Cyp2c6, Cytochrome P450 2C6 in Rattus norvegicus

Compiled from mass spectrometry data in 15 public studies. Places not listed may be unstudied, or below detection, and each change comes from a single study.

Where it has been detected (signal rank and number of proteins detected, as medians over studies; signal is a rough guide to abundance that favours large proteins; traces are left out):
- primary hepatocytes; no. 160 of 2200 (1 study)
- liver; no. 350 of 3000 (12 studies, middle half 240 to 520)
- liver microtissues; no. 270 of 880 (1 study)

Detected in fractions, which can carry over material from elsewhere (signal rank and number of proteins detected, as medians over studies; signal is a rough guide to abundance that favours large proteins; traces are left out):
- liver, microsomes; no. 210 of 5400 (1 study)

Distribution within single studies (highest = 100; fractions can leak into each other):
- liver 100

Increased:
- low-dose disulfiram vs control diet — liver of adult male Sprague-Dawley rats fed a standard diet — 1.6x (n=8)
- high-dose disulfiram vs control diet — liver of adult male Sprague-Dawley rats fed a standard diet — 1.9x (n=8)
- 750 µM phenobarbital (72 h) vs untreated — rat 3D liver microtissues (spheroids of hepatocytes) — 1.8x (n=4)

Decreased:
- ZSF1 obese HFpEF vs WKY control — liver of rats — 2.1x (n=5)

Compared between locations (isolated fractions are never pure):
- brain vs liver — Rattus norvegicus — quantified only in liver (n=3)
- kidney vs liver — Rattus norvegicus — quantified only in liver (n=3)
- testis vs liver, both fresh frozen — Rattus norvegicus — quantified only in liver frozen (n=4)
- testis vs liver — Rattus norvegicus — quantified only in liver (n=3)